# TG 22:5_40:6

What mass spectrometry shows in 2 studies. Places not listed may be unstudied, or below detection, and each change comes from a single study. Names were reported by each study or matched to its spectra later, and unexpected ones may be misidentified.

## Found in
liver (Mus musculus)  1 study
liver tumor (Mus musculus)  1 study

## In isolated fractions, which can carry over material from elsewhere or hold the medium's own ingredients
SH-SY5Y cells, endolysosomes (Homo sapiens)  1 study

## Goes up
high fat diet vs control diet, both PBS injected — liver of adult male C57BL/6N mice — 13-fold (n=4)
tumor vs adjacent liver, high fat diet with diethylnitrosamine — hepatocellular carcinoma tumor tissue of adult male C57BL/6N mice vs liver of adult male C57BL/6N mice — 5.1-fold (n=4)